## Homo sapiens GYPA Glycophorin-A [P02724]

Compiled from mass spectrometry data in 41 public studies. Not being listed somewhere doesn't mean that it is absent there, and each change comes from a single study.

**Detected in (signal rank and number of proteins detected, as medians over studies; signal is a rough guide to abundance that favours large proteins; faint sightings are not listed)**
* bone marrow reticulocytes: no. 120 of 1700 (1 study)
* red blood cells: no. 110 of 520 (8 studies, middle half 86 to 130)
* blood: no. 250 of 950 (3 studies, 46 to 310)
* reticulocytes: no. 340 of 1200 (1 study)
* lymph node perfusate: no. 390 of 1500 (1 study)
* mural thrombus: no. 570 of 1700 (1 study)
* cerebral thrombus: no. 320 of 530 (1 study)
* thrombus: no. 650 of 1200 (1 study)
* breast: no. 1000 of 2600 (1 study)
* CD8+ T cell clones: no. 1100 of 2800 (1 study)
* spleen: no. 1200 of 3200 (1 study)
* visceral adipose tissue: no. 920 of 1600 (1 study)
* sonicate fluid: no. 1300 of 2700 (1 study)
* left ventricle myocardium: no. 1400 of 2800 (1 study)
* paraganglioma: no. 1800 of 3500 (1 study)
* subcutaneous adipose tissue: no. 1300 of 1900 (2 studies, 1100 to 1500)
* temporal artery: no. 2300 of 4200 (1 study)
* ovarian tumor: no. 3500 of 8900 (1 study)
* colon submucosa/wall: no. 2000 of 3000 (1 study)
* liver: no. 2900 of 6400 (2 studies, 2900 to 3000)
* occipital artery: no. 2800 of 4200 (1 study)
* thyroid gland: no. 2700 of 4000 (1 study)

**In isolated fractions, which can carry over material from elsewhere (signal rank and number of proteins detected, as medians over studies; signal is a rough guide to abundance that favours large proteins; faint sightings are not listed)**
* red blood cells, membranes: no. 16 of 770 (2 studies, 15 to 17)
* red blood cells, membrane vesicles: no. 12 of 410 (1 study)
* ascites, extracellular vesicles: no. 140 of 1500 (1 study)
* stromal vascular fraction, extracellular vesicles: no. 79 of 390 (1 study)
* adipocytes, extracellular vesicles: no. 230 of 920 (1 study)
* breast adipose tissue, extracellular vesicles: no. 370 of 2300 (1 study)
* K562 cells, mitochondria insoluble fraction: no. 420 of 2700 (1 study)
* cerebral cortex, microvessels: no. 1700 of 6100 (1 study)

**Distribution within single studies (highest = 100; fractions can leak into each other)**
* red blood cells 100, bone marrow reticulocytes 88, reticulocytes 19

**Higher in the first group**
* 7 days storage vs immediate processing, citrate tube, in large extracellular vesicles isolated from blood plasma of healthy adults: quantified only in Citrate 7 d (n=3)
* bone marrow (immature) reticulocytes vs circulating reticulocytes, in human bone marrow reticulocytes vs human circulating reticulocytes isolated from peripheral blood: 4.4× (n=4)
* late basophilic stage vs proerythroblast/early basophilic stage, in FACS-sorted erythroid cells from in vitro differentiation of human CD34+ hematopoietic stem and progenitor cells: 1.9× (n=4)
* polychromatophilic stage vs late basophilic stage, in FACS-sorted erythroid cells from in vitro differentiation of human CD34+ hematopoietic stem and progenitor cells: 2.4× (n=4)
* day 7 vs day 0 of differentiation, in human imBMEP-A immortalized bone marrow erythroid progenitor cells: 2.4× (n=8)
* ATP6V1E1 knockdown vs non-targeting control, in lysosomes isolated by Lyso-IP from human K562 CRISPRi cells (total lysosomal extract): 2× (n=3)
* erythrocytes vs circulating reticulocytes, in human erythrocytes isolated from peripheral blood vs human circulating reticulocytes isolated from peripheral blood: 5.4× (n=4)
* 7 days after wounding vs 1 day after wounding, in full-thickness skin biopsies from leg wounds of healthy older adults: 1.5× (n=14)

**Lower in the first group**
* hepatocellular carcinoma tumor vs adjacent non-tumor tissue, in liver tissue from patients with hepatocellular carcinoma: 2.2× (n=124)
* blood frozen at -80 °C for 21 days vs fresh, ghosts, in hemoglobin-depleted erythrocyte ghosts from human donor blood: 32× (n=3)
* blood frozen at -80 °C for 21 days vs fresh, extruded vesicles, in erythrocyte membrane vesicles extruded from ghosts of human donor erythrocytes: 3.7× (n=3)
* blood frozen at -80 °C for 21 days vs fresh, ultracentrifuged vesicles, in erythrocyte membrane vesicles from human donor erythrocytes, purified by ultracentrifugation on a citrate cushion: 12× (n=3)

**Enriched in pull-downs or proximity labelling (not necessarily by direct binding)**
* StcE E447D pull-down vs unenriched lysate, in StcE E447D mucin pull-downs from human K562 leukemia cell lysate vs human K562 leukemia cell lysate: 3700× (n=3)

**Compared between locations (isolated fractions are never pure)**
* adipocyte-fraction EVs vs stromal vascular fraction EVs, in Homo sapiens extracellular vesicles: 3.5× lower (n=11)

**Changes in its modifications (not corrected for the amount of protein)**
* S130 phosphorylation (P02724): orthochromatic stage vs polychromatophilic stage, in FACS-sorted erythroid cells from in vitro differentiation of human CD34+ hematopoietic stem and progenitor cells: 5.7× higher (n=4)
* S139 phosphorylation (P02724): CRP-XL (10 µg/ml, 5 min) vs resting, in washed blood platelets from healthy adult volunteers: 1.5× lower (n=5)